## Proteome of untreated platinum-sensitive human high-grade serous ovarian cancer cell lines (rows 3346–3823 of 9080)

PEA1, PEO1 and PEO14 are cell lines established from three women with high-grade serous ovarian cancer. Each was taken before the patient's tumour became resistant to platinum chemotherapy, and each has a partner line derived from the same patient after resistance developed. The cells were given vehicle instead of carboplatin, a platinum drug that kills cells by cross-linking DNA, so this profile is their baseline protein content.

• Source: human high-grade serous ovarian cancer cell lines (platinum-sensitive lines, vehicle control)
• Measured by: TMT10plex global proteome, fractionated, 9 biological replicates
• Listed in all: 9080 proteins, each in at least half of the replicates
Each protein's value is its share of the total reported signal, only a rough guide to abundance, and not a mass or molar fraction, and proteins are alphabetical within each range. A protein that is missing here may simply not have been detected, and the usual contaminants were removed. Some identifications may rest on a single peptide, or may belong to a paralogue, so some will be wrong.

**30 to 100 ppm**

| symbol | description |
| --- | --- |
| ABHD12 | Lysophosphatidylserine lipase ABHD12 |
| ACADSB | Short/branched chain specific acyl-CoA dehydrogenase, mitochondrial |
| ACBD5 | Acyl-CoA-binding domain-containing protein 5 |
| ACSF3 | Malonate--CoA ligase ACSF3, mitochondrial |
| ACSS2 | Acetyl-coenzyme A synthetase, cytoplasmic |
| ACTR10 | Actin-related protein 10 |
| ADO | 2-aminoethanethiol dioxygenase |
| ADPGK | ADP-dependent glucokinase |
| ADSS1 | Adenylosuccinate synthetase isozyme 1 |
| AFAP1 | Actin filament-associated protein 1 |
| AGO4 | Protein argonaute-4 |
| AKR7A2 | Aflatoxin B1 aldehyde reductase member 2 |
| AKT1 | RAC-alpha serine/threonine-protein kinase |
| ALDH5A1 | Succinate-semialdehyde dehydrogenase, mitochondrial |
| ALDOC | Fructose-bisphosphate aldolase C |
| ALG2 | Alpha-1,3/1,6-mannosyltransferase ALG2 |
| ALMS1 | Centrosome-associated protein ALMS1 |
| ANAPC2 | Anaphase-promoting complex subunit 2 |
| ANKRD50 | Ankyrin repeat domain-containing protein 50 |
| ANKRD52 | Serine/threonine-protein phosphatase 6 regulatory ankyrin repeat subunit C |
| ANO10 | Anoctamin-10 |
| ANO6 | Anoctamin-6 |
| ARFGAP3 | ADP-ribosylation factor GTPase-activating protein 3 |
| ARFGEF3 | Brefeldin A-inhibited guanine nucleotide-exchange protein 3 |
| ARHGAP18 | Rho GTPase-activating protein 18 |
| ARL2 | ADP-ribosylation factor-like protein 2 |
| ARPP19 | cAMP-regulated phosphoprotein 19 |
| AS3MT | Arsenite methyltransferase |
| ATAD2B | ATPase family AAA domain-containing protein 2B |
| ATG2A | Autophagy-related protein 2 homolog A |
| ATPAF1 | ATP synthase mitochondrial F1 complex assembly factor 1 |
| AUP1 | Lipid droplet-regulating VLDL assembly factor AUP1 |
| AURKB | Aurora kinase B |
| BAG2 | BAG family molecular chaperone regulator 2 |
| BCAM | Basal cell adhesion molecule |
| BCAS3 | BCAS3 microtubule associated cell migration factor |
| BCKDHA | 2-oxoisovalerate dehydrogenase subunit alpha, mitochondrial |
| BEND3 | BEN domain-containing protein 3 |
| BLM | RecQ-like DNA helicase BLM |
| BRAT1 | Integrator complex assembly factor BRAT1 |
| BRD3 | Bromodomain-containing protein 3 |
| BRIP1 | Fanconi anemia group J protein |
| BRPF1 | Peregrin |
| BUB1 | Mitotic checkpoint serine/threonine-protein kinase BUB1 |
| CALCOCO2 | Calcium-binding and coiled-coil domain-containing protein 2 |
| CAMK1D | Calcium/calmodulin-dependent protein kinase type 1D |
| CAMK2G | Calcium/calmodulin-dependent protein kinase type II subunit gamma |
| CAPZA2 | F-actin-capping protein subunit alpha-2 |
| CASC3 | Protein CASC3 |
| CCDC91 | Coiled-coil domain-containing protein 91 |
| CCS | Copper chaperone for superoxide dismutase |
| CCZ1 | Vacuolar fusion protein CCZ1 homolog |
| CDH2 | Cadherin-2 |
| CDK16 | Cyclin-dependent kinase 16 |
| CDK7 | Cyclin-dependent kinase 7 |
| CEP250 | Centrosome-associated protein CEP250 |
| CEP43 | Centrosomal protein 43 |
| CEP97 | Centrosomal protein of 97 kDa |
| CETN2 | Centrin-2 |
| CHLSN | Protein cholesin |
| CHM | Rab proteins geranylgeranyltransferase component A 1 |
| CIRBP | Cold-inducible RNA-binding protein |
| CLP1 | Polyribonucleotide 5'-hydroxyl-kinase Clp1 |
| CLPP | ATP-dependent Clp protease proteolytic subunit, mitochondrial |
| CLSTN1 | Calsyntenin-1 |
| COL4A1 | Collagen alpha-1(IV) chain |
| COMMD3 | COMM domain-containing protein 3 |
| COMMD9 | COMM domain-containing protein 9 |
| COPS8 | COP9 signalosome complex subunit 8 |
| COQ6 | Ubiquinone biosynthesis monooxygenase COQ6, mitochondrial |
| CORO2A | Coronin-2A |
| COX5A | Cytochrome c oxidase subunit 5A, mitochondrial |
| CRYAB | Alpha-crystallin B chain |
| CRYBG3 | Very large A-kinase anchor protein |
| CSNK1G3 | Casein kinase I isoform gamma-3 |
| CSTF1 | Cleavage stimulation factor subunit 1 |
| CTBP1 | C-terminal-binding protein 1 |
| CTDSPL2 | CTD small phosphatase-like protein 2 |
| CTNNAL1 | Alpha-catulin |
| CWC27 | Spliceosome-associated protein CWC27 homolog |
| CXADR | Coxsackievirus and adenovirus receptor |
| CXorf38 | Uncharacterized protein CXorf38 |
| CYC1 | Cytochrome c1, heme protein, mitochondrial |
| CYP20A1 | Cytochrome P450 20A1 |
| CYP4F11 | Cytochrome P450 4F11 |
| CYRIA | CYFIP-related Rac1 interactor A |
| CYTH1 | Cytohesin-1 |
| CZIB | CXXC motif containing zinc binding protein |
| D2HGDH | D-2-hydroxyglutarate dehydrogenase, mitochondrial |
| DCAF7 | DDB1- and CUL4-associated factor 7 |
| DCDC2 | Doublecortin domain-containing protein 2 |
| DCTD | Deoxycytidylate deaminase |
| DCTN3 | Dynactin subunit 3 |
| DDA1 | DET1- and DDB1-associated protein 1 |
| DDHD2 | Triacylglycerol hydrolase DDHD2 |
| DFFA | DNA fragmentation factor subunit alpha |
| DGLUCY | D-glutamate cyclase, mitochondrial |
| DHX34 | Probable ATP-dependent RNA helicase DHX34 |
| DHX35 | Probable ATP-dependent RNA helicase DHX35 |
| DIABLO | Diablo IAP-binding mitochondrial protein |
| DMD | Dystrophin |
| DNA2 | DNA replication ATP-dependent helicase/nuclease DNA2 |
| DNAJA3 | DnaJ homolog subfamily A member 3, mitochondrial |
| DNAJB4 | DnaJ homolog subfamily B member 4 |
| DNAJC19 | Mitochondrial import inner membrane translocase subunit TIM14 |
| DNMT3A | DNA (cytosine-5)-methyltransferase 3A |
| DNTTIP1 | Deoxynucleotidyltransferase terminal-interacting protein 1 |
| DOCK1 | Dedicator of cytokinesis protein 1 |
| DOCK4 | Dedicator of cytokinesis protein 4 |
| DUS1L | tRNA-dihydrouridine(16/17) synthase [NAD(P)(+)]-like |
| DUS2 | tRNA-dihydrouridine(20) synthase [NAD(P)+]-like |
| DVL2 | Segment polarity protein dishevelled homolog DVL-2 |
| ECI1 | Enoyl-CoA delta isomerase 1, mitochondrial |
| ECI2 | Enoyl-CoA delta isomerase 2 |
| EIPR1 | EARP and GARP complex-interacting protein 1 |
| EMC3 | ER membrane protein complex subunit 3 |
| EMC7 | Endoplasmic reticulum membrane protein complex subunit 7 |
| EMC8 | ER membrane protein complex subunit 8 |
| EML2 | Echinoderm microtubule-associated protein-like 2 |
| ENOPH1 | Enolase-phosphatase E1 |
| ENOSF1 | Mitochondrial enolase superfamily member 1 |
| EPN1 | Epsin-1 |
| ERH | Enhancer of rudimentary homolog |
| ERI3 | ERI1 exoribonuclease 3 |
| ETHE1 | Persulfide dioxygenase ETHE1, mitochondrial |
| EXOSC9 | Exosome complex component RRP45 |
| EXPH5 | Exophilin-5 |
| FAM111A | Serine protease FAM111A |
| FAM118B | Protein FAM118B |
| FBLIM1 | Filamin-binding LIM protein 1 |
| FBLL1 | RNA 2'-O-methyltransferase FBLL1 |
| FBXO30 | F-box only protein 30 |
| FECH | Ferrochelatase, mitochondrial |
| FGD4 | F8VWL3_HUMAN FYVE, RhoGEF and PH domain-containing protein 4 |
| FMNL2 | Formin-like protein 2 |
| FOXK1 | Forkhead box protein K1 |
| FPGT | Fucose-1-phosphate guanylyltransferase |
| FUT8 | Alpha-(1,6)-fucosyltransferase |
| GATAD2B | Transcriptional repressor p66-beta |
| GBP3 | Guanylate-binding protein 3 |
| GDA | Guanine deaminase |
| GDAP1 | Ganglioside-induced differentiation-associated protein 1 |
| GET4 | Golgi to ER traffic protein 4 homolog |
| GFM2 | Ribosome-releasing factor 2, mitochondrial |
| GGPS1 | Geranylgeranyl pyrophosphate synthase |
| GINS1 | DNA replication complex GINS protein PSF1 |
| GIT1 | ARF GTPase-activating protein GIT1 |
| GLDC | Glycine dehydrogenase (decarboxylating), mitochondrial |
| GLUL | Glutamine synthetase |
| GNB1 | Guanine nucleotide-binding protein G(I)/G(S)/G(T) subunit beta-1 |
| GNPNAT1 | Glucosamine 6-phosphate N-acetyltransferase |
| GPATCH1 | G patch domain-containing protein 1 |
| GSDMD | Gasdermin-D |
| GTF2B | Transcription initiation factor IIB |
| GTSE1 | G2 and S phase-expressed protein 1 |
| GUK1 | Guanylate kinase |
| H1-4 | Histone H1.4 |
| HAUS4 | HAUS augmin-like complex subunit 4 |
| HDHD5 | Haloacid dehalogenase-like hydrolase domain-containing 5 |
| HEBP2 | Heme-binding protein 2 |
| HERC1 | Probable E3 ubiquitin-protein ligase HERC1 |
| HPDL | 4-hydroxyphenylpyruvate dioxygenase-like protein |
| HPF1 | Histone PARylation factor 1 |
| HPS6 | BLOC-2 complex member HPS6 |
| HS1BP3 | HCLS1-binding protein 3 |
| HSPA13 | Heat shock 70 kDa protein 13 |
| HTRA2 | Serine protease HTRA2, mitochondrial |
| HUS1 | Checkpoint protein HUS1 |
| ICAM1 | Intercellular adhesion molecule 1 |
| IFI35 | Interferon-induced 35 kDa protein |
| IFT172 | Intraflagellar transport protein 172 homolog |
| IFT56 | Intraflagellar transport protein 56 |
| IKBKG | NF-kappa-B essential modulator |
| IMP3 | U3 small nucleolar ribonucleoprotein protein IMP3 |
| INPP5B | Type II inositol 1,4,5-trisphosphate 5-phosphatase |
| INSR | Insulin receptor |
| INTS12 | Integrator complex subunit 12 |
| INTS7 | Integrator complex subunit 7 |
| IQSEC1 | IQ motif and SEC7 domain-containing protein 1 |
| IRAK1 | Interleukin-1 receptor-associated kinase 1 |
| IRF2BP1 | Interferon regulatory factor 2-binding protein 1 |
| IRF3 | Interferon regulatory factor 3 |
| IRF6 | Interferon regulatory factor 6 |
| ITPRID2 | Protein ITPRID2 |
| KCTD10 | BTB/POZ domain-containing adapter for CUL3-mediated RhoA degradation protein 3 |
| KDM5C | Lysine-specific demethylase 5C |
| KDM6A | Lysine-specific demethylase 6A |
| KIF22 | Kinesin-like protein KIF22 |
| KIRREL1 | Kin of IRRE-like protein 1 |
| KLHL7 | Kelch-like protein 7 |
| KMT2C | Histone-lysine N-methyltransferase 2C |
| KNSTRN | Small kinetochore-associated protein |
| LAMB2 | Laminin subunit beta-2 |
| LAMP1 | Lysosome-associated membrane glycoprotein 1 |
| LIG4 | DNA ligase 4 |
| LIMD1 | LIM domain-containing protein 1 |
| LMF2 | Lipase maturation factor 2 |
| LPIN1 | Phosphatidate phosphatase LPIN1 |
| LRCH1 | Leucine-rich repeat and calponin homology domain-containing protein 1 |
| LRRC8A | Volume-regulated anion channel subunit LRRC8A |
| LRRC8E | Volume-regulated anion channel subunit LRRC8E |
| LSM2 | U6 snRNA-associated Sm-like protein LSm2 |
| LSM4 | U6 snRNA-associated Sm-like protein LSm4 |
| LSM6 | U6 snRNA-associated Sm-like protein LSm6 |
| LSM7 | U6 snRNA-associated Sm-like protein LSm7 |
| LTBP3 | Latent-transforming growth factor beta-binding protein 3 |
| LYPLA2 | Acyl-protein thioesterase 2 |
| MACC1 | Metastasis-associated in colon cancer protein 1 |
| MAD2L1 | Mitotic spindle assembly checkpoint protein MAD2A |
| MAP2K7 | Dual specificity mitogen-activated protein kinase kinase 7 |
| MAP3K4 | Mitogen-activated protein kinase kinase kinase 4 |
| MAPRE2 | Microtubule-associated protein RP/EB family member 2 |
| MARK3 | MAP/microtubule affinity-regulating kinase 3 |
| MBNL1 | Muscleblind-like protein 1 |
| MEAK7 | MTOR-associated protein MEAK7 |
| MED13 | Mediator of RNA polymerase II transcription subunit 13 |
| MED15 | Mediator of RNA polymerase II transcription subunit 15 |
| METTL16 | RNA N(6)-adenosine-methyltransferase METTL16 |
| MFF | Mitochondrial fission factor |
| MGAT2 | Alpha-1,6-mannosyl-glycoprotein 2-beta-N-acetylglucosaminyltransferase |
| MGLL | Monoglyceride lipase |
| MGST3 | Glutathione S-transferase 3, mitochondrial |
| MOB1B | MOB kinase activator 1B |
| MORF4L2 | Mortality factor 4-like protein 2 |
| MRPL17 | Large ribosomal subunit protein bL17m |
| MRPL2 | Large ribosomal subunit protein uL2m |
| MRPL21 | Large ribosomal subunit protein bL21m |
| MRPL22 | Large ribosomal subunit protein uL22m |
| MRPL24 | Large ribosomal subunit protein uL24m |
| MRPL53 | Large ribosomal subunit protein mL53 |
| MRPS16 | Small ribosomal subunit protein bS16m |
| MRPS25 | Small ribosomal subunit protein mS25 |
| MRPS28 | Small ribosomal subunit protein bS1m |
| MT-CO2 | Cytochrome c oxidase subunit 2 |
| MT2A | Metallothionein-2 |
| MTERF3 | Transcription termination factor 3, mitochondrial |
| MTM1 | Myotubularin |
| MTMR10 | Myotubularin-related protein 10 |
| MTMR3 | Phosphatidylinositol-3,5-bisphosphate 3-phosphatase MTMR3 |
| MTX1 | Metaxin-1 |
| MTX2 | Metaxin-2 |
| MVD | Diphosphomevalonate decarboxylase |
| MYDGF | Myeloid-derived growth factor |
| MYH11 | Myosin-11 |
| MYO19 | Unconventional myosin-XIX |
| NAA16 | N-alpha-acetyltransferase 16, NatA auxiliary subunit |
| NARF | Nuclear prelamin A recognition factor |
| NCK2 | Cytoplasmic protein NCK2 |
| NCOA2 | Nuclear receptor coactivator 2 |
| NCS1 | Neuronal calcium sensor 1 |
| NDUFA6 | NADH dehydrogenase [ubiquinone] 1 alpha subcomplex subunit 6 |
| NDUFAF1 | Complex I intermediate-associated protein 30, mitochondrial |
| NDUFB10 | NADH dehydrogenase [ubiquinone] 1 beta subcomplex subunit 10 |
| NDUFB11 | NADH dehydrogenase [ubiquinone] 1 beta subcomplex subunit 11, mitochondrial |
| NDUFS6 | NADH dehydrogenase [ubiquinone] iron-sulfur protein 6, mitochondrial |
| NELFA | Negative elongation factor A |
| NELFCD | Negative elongation factor C/D |
| NFRKB | Nuclear factor related to kappa-B-binding protein |
| NHERF2 | Na(+)/H(+) exchange regulatory cofactor NHE-RF2 |
| NIT1 | Deaminated glutathione amidase |
| NME1 | Nucleoside diphosphate kinase A |
| NME7 | Nucleoside diphosphate kinase homolog 7 |
| NMRAL1 | NmrA-like family domain-containing protein 1 |
| NOB1 | RNA-binding protein NOB1 |
| NR2C2 | Nuclear receptor subfamily 2 group C member 2 |
| NRCAM | Neuronal cell adhesion molecule |
| NSD3 | Histone-lysine N-methyltransferase NSD3 |
| NSL1 | Kinetochore-associated protein NSL1 homolog |
| NSRP1 | Nuclear speckle splicing regulatory protein 1 |
| NUB1 | NEDD8 ultimate buster 1 |
| NUP35 | Nucleoporin NUP35 |
| NUP43 | Nucleoporin Nup43 |
| NUSAP1 | Nucleolar and spindle-associated protein 1 |
| OCIAD1 | OCIA domain-containing protein 1 |
| OCLN | Occludin |
| ORC2 | Origin recognition complex subunit 2 |
| OSBPL1A | Oxysterol-binding protein-related protein 1 |
| OSBPL2 | Oxysterol-binding protein-related protein 2 |
| OSGEP | tRNA N6-adenosine threonylcarbamoyltransferase |
| OTULIN | Ubiquitin thioesterase otulin |
| PAPOLG | Poly(A) polymerase gamma |
| PARP12 | Protein mono-ADP-ribosyltransferase PARP12 |
| PARP9 | Protein mono-ADP-ribosyltransferase PARP9 |
| PARS2 | Probable proline--tRNA ligase, mitochondrial |
| PCCB | Propionyl-CoA carboxylase beta chain, mitochondrial |
| PCTP | Phosphatidylcholine transfer protein |
| PDE4DIP | Myomegalin |
| PEAK1 | Inactive tyrosine-protein kinase PEAK1 |
| PEX1 | Peroxisomal ATPase PEX1 |
| PFKFB3 | 6-phosphofructo-2-kinase/fructose-2,6-bisphosphatase 3 |
| PHF8 | Histone lysine demethylase PHF8 |
| PI4K2B | Phosphatidylinositol 4-kinase type 2-beta |
| PIGS | GPI-anchor transamidase component PIGS |
| PIK3R1 | Phosphatidylinositol 3-kinase regulatory subunit alpha |
| PINX1 | PIN2/TERF1-interacting telomerase inhibitor 1 |
| PIR | Pirin |
| PLBD1 | Phospholipase B-like 1 |
| PLEKHA6 | Pleckstrin homology domain-containing family A member 6 |
| PMM1 | Phosphomannomutase 1 |
| PODXL | Podocalyxin |
| POLB | DNA polymerase beta |
| POLR1F | DNA-directed RNA polymerase I subunit RPA43 |
| POLR2H | DNA-directed RNA polymerases I, II, and III subunit RPABC3 |
| POM121 | Nuclear envelope pore membrane protein POM 121 |
| PPIF | Peptidyl-prolyl cis-trans isomerase F, mitochondrial |
| PPIG | Peptidyl-prolyl cis-trans isomerase G |
| PPIL1 | Peptidyl-prolyl cis-trans isomerase-like 1 |
| PPIL3 | Peptidyl-prolyl cis-trans isomerase-like 3 |
| PPIP5K2 | Inositol hexakisphosphate and diphosphoinositol-pentakisphosphate kinase 2 |
| PPP1CB | Serine/threonine-protein phosphatase PP1-beta catalytic subunit |
| PPP1R13B | Apoptosis-stimulating of p53 protein 1 |
| PPP6R2 | Serine/threonine-protein phosphatase 6 regulatory subunit 2 |
| PRC1 | Protein regulator of cytokinesis 1 |
| PRKACA | cAMP-dependent protein kinase catalytic subunit alpha |
| PRKRA | Interferon-inducible double-stranded RNA-dependent protein kinase activator A |
| PRKRIP1 | PRKR-interacting protein 1 |
| PRPF18 | Pre-mRNA-splicing factor 18 |
| PRPF38B | Pre-mRNA-splicing factor 38B |
| PRPF39 | Pre-mRNA-processing factor 39 |
| PRTFDC1 | Phosphoribosyltransferase domain-containing protein 1 |
| PSMB6 | Proteasome subunit beta type-6 |
| PSME3IP1 | PSME3-interacting protein |
| PSMG2 | Proteasome assembly chaperone 2 |
| PSPH | Phosphoserine phosphatase |
| PSTPIP2 | Proline-serine-threonine phosphatase-interacting protein 2 |
| PTDSS1 | Phosphatidylserine synthase 1 |
| PTER | N-acetyltaurine hydrolase |
| PTPN6 | Tyrosine-protein phosphatase non-receptor type 6 |
| PURB | Transcriptional regulator protein Pur-beta |
| PYM1 | Partner of Y14 and mago |
| QRICH1 | Transcriptional regulator QRICH1 |
| QSOX2 | Sulfhydryl oxidase 2 |
| QTRT2 | Queuine tRNA-ribosyltransferase accessory subunit 2 |
| RAB34 | Ras-related protein Rab-34 |
| RABL6 | Rab-like protein 6 |
| RAD18 | E3 ubiquitin-protein ligase RAD18 |
| RAPH1 | Ras-associated and pleckstrin homology domains-containing protein 1 |
| RASA3 | Ras GTPase-activating protein 3 |
| RASAL1 | RasGAP-activating-like protein 1 |
| RBM42 | RNA-binding protein 42 |
| RBPJ | Recombining binding protein suppressor of hairless |
| RCC1L | RCC1-like G exchanging factor-like protein |
| RDH13 | Retinol dehydrogenase 13 |
| RECQL5 | ATP-dependent DNA helicase Q5 |
| REEP5 | Receptor expression-enhancing protein 5 |
| RETSAT | All-trans-retinol 13,14-reductase |
| RFX1 | MHC class II regulatory factor RFX1 |
| RGPD5 | RANBP2-like and GRIP domain-containing protein 5/6 |
| RHOT1 | Mitochondrial Rho GTPase 1 |
| RIDA | 2-iminobutanoate/2-iminopropanoate deaminase |
| RINT1 | RAD50-interacting protein 1 |
| RIOK1 | Serine/threonine-protein kinase RIO1 |
| RLIG1 | RNA ligase 1 |
| RMDN3 | Regulator of microtubule dynamics protein 3 |
| RNF31 | E3 ubiquitin-protein ligase RNF31 |
| RPL35 | Large ribosomal subunit protein uL29 |
| RPL7L1 | Ribosomal protein uL30-like |
| RPP38 | Ribonuclease P protein subunit p38 |
| RPS27L | Ribosomal protein eS27-like |
| RRP15 | RRP15-like protein |
| RSBN1L | Lysine-specific demethylase RSBN1L |
| RTN3 | Reticulon-3 |
| S100A13 | Protein S100-A13 |
| S100A16 | Protein S100-A16 |
| S100A6 | Protein S100-A6 |
| SAP30BP | SAP30-binding protein |
| SAR1A | Small COPII coat GTPase SAR1A |
| SARM1 | NAD(+) hydrolase SARM1 |
| SCAMP3 | Secretory carrier-associated membrane protein 3 |
| SCD | Stearoyl-CoA desaturase |
| SCFD2 | Sec1 family domain-containing protein 2 |
| SCO1 | Protein SCO1 homolog, mitochondrial |
| SEC14L1 | SEC14-like protein 1 |
| SERPINB8 | Serpin B8 |
| SH3BGRL | Adapter SH3BGRL |
| SH3D19 | SH3 domain-containing protein 19 |
| SHOC2 | Leucine-rich repeat protein SHOC-2 |
| SLC1A5 | Neutral amino acid transporter B(0) |
| SLC25A19 | Mitochondrial thiamine pyrophosphate carrier |
| SLC7A5 | Large neutral amino acids transporter small subunit 1 |
| SMAD5 | Mothers against decapentaplegic homolog 5 |
| SMARCA2 | SWI/SNF-related matrix-associated actin-dependent regulator of chromatin subfamily A member 2 |
| SMG7 | Nonsense-mediated mRNA decay factor SMG7 |
| SMURF2 | E3 ubiquitin-protein ligase SMURF2 |
| SMYD3 | Histone-lysine N-methyltransferase SMYD3 |
| SMYD5 | Protein-lysine N-trimethyltransferase SMYD5 |
| SNAP29 | Synaptosomal-associated protein 29 |
| SNRPE | Small nuclear ribonucleoprotein E |
| SNTB1 | Beta-1-syntrophin |
| SNU13 | NHP2-like protein 1 |
| SORL1 | Sortilin-related receptor |
| SPOCK2 | Testican-2 |
| SQLE | Squalene monooxygenase |
| SRXN1 | Sulfiredoxin-1 |
| SSH3 | Protein phosphatase Slingshot homolog 3 |
| SSU72 | RNA polymerase II subunit A C-terminal domain phosphatase SSU72 |
| STAP2 | Signal-transducing adaptor protein 2 |
| STAT5A | Signal transducer and activator of transcription 5A |
| STK38 | Serine/threonine-protein kinase 38 |
| SYNJ1 | Synaptojanin-1 |
| SYNJ2 | Synaptojanin-2 |
| TAB1 | TGF-beta-activated kinase 1 and MAP3K7-binding protein 1 |
| TACC1 | Transforming acidic coiled-coil-containing protein 1 |
| TACSTD2 | Tumor-associated calcium signal transducer 2 |
| TAF4 | Transcription initiation factor TFIID subunit 4 |
| TAMM41 | Phosphatidate cytidylyltransferase, mitochondrial |
| TAOK3 | Serine/threonine-protein kinase TAO3 |
| TAP2 | Antigen peptide transporter 2 |
| TBC1D13 | TBC1 domain family member 13 |
| TBC1D2B | TBC1 domain family member 2B |
| TBCK | TBC domain-containing protein kinase-like protein |
| TBL1X | F-box-like/WD repeat-containing protein TBL1X |
| TCF25 | Ribosome quality control complex subunit TCF25 |
| TDRD7 | Tudor domain-containing protein 7 |
| TERF2IP | Telomeric repeat-binding factor 2-interacting protein 1 |
| TGFBRAP1 | Transforming growth factor-beta receptor-associated protein 1 |
| THAP12 | 52 kDa repressor of the inhibitor of the protein kinase |
| TIA1 | Cytotoxic granule associated RNA binding protein TIA1 |
| TIAL1 | Nucleolysin TIAR |
| TIMM10 | Mitochondrial import inner membrane translocase subunit Tim10 |
| TIMM23 | Mitochondrial import inner membrane translocase subunit Tim23 |
| TIMMDC1 | Complex I assembly factor TIMMDC1, mitochondrial |
| TLE3 | Transducin-like enhancer protein 3 |
| TLK2 | Serine/threonine-protein kinase tousled-like 2 |
| TMA16 | Translation machinery-associated protein 16 |
| TMED4 | Transmembrane emp24 domain-containing protein 4 |
| TMEM131 | Transmembrane protein 131 |
| TMEM189 | G3V2F7_HUMAN HCG2044781 |
| TMEM87A | Transmembrane protein 87A |
| TNIP1 | TNFAIP3-interacting protein 1 |
| TOM1L2 | TOM1-like protein 2 |
| TOMM5 | Mitochondrial import receptor subunit TOM5 homolog |
| TOR1A | Torsin-1A |
| TPM4 | Tropomyosin alpha-4 chain |
| TRAPPC4 | Trafficking protein particle complex subunit 4 |
| TRIM2 | Tripartite motif-containing protein 2 |
| TRIM26 | Tripartite motif-containing protein 26 |
| TRIT1 | tRNA dimethylallyltransferase |
| TRMT112 | Multifunctional methyltransferase subunit TRM112-like protein |
| TSC2 | Tuberin |
| TSC22D1 | TSC22 domain family protein 1 |
| TTC13 | Tetratricopeptide repeat protein 13 |
| TTC39C | Tetratricopeptide repeat protein 39C |
| TTC5 | Tetratricopeptide repeat protein 5 |
| TTPAL | Alpha-tocopherol transfer protein-like |
| TUBGCP4 | Gamma-tubulin complex component 4 |
| TYMS | Thymidylate synthase |
| UBE2D1 | Ubiquitin-conjugating enzyme E2 D1 |
| UBE2S | Ubiquitin-conjugating enzyme E2 S |
| UBL7 | Ubiquitin-like protein 7 |
| UCKL1 | Uridine-cytidine kinase-like 1 |
| URGCP | Up-regulator of cell proliferation |
| USP32 | Ubiquitin carboxyl-terminal hydrolase 32 |
| USP33 | Ubiquitin carboxyl-terminal hydrolase 33 |
| VEZT | Vezatin |
| VIPAS39 | Spermatogenesis-defective protein 39 homolog |
| VPS13D | Intermembrane lipid transfer protein VPS13D |
| VPS28 | Vacuolar protein sorting-associated protein 28 homolog |
| VPS36 | Vacuolar protein-sorting-associated protein 36 |
| VPS50 | Syndetin |
| VPS52 | Vacuolar protein sorting-associated protein 52 homolog |
| WDR18 | WD repeat-containing protein 18 |
| WDR26 | WD repeat-containing protein 26 |
| WDR62 | WD repeat-containing protein 62 |
| WDR74 | WD repeat-containing protein 74 |
| WDR81 | WD repeat-containing protein 81 |
| WIPI2 | WD repeat domain phosphoinositide-interacting protein 2 |
| WRN | Bifunctional 3'-5' exonuclease/ATP-dependent helicase WRN |
| XIAP | E3 ubiquitin-protein ligase XIAP |
| XPO6 | Exportin-6 |
| YJU2 | Splicing factor YJU2 |
| YY1 | Transcriptional repressor protein YY1 |
| ZDHHC5 | Palmitoyltransferase ZDHHC5 |
| ZFHX4 | Zinc finger homeobox protein 4 |
| ZNF532 | Zinc finger protein 532 |
| ZNG1A | Zinc-regulated GTPase metalloprotein activator 1A |
| ZNRD2 | Protein ZNRD2 |
| ZWILCH | Protein zwilch homolog |